# Fjoh_2539 (4Fe-4S ferredoxin, iron-sulfur binding domain protein) in Flavobacterium johnsoniae

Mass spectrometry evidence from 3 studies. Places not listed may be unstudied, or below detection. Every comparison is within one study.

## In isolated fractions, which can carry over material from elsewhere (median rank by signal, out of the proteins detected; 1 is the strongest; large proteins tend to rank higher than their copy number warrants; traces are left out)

• cultured cells, soluble fraction: #250 of 2400 (1 study)
• cultured cells, membranes: #250 of 1700 (2 studies, 38 to 460)
• cultured cells, outer membrane: #420 of 1800 (1 study)

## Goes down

• membranes of Flavobacterium johnsoniae UW101 bamA depletion strain grown in CYE medium; BamA depletion (aTC removed 6 h) vs BamA induced (with aTC): 3.5× (n=3)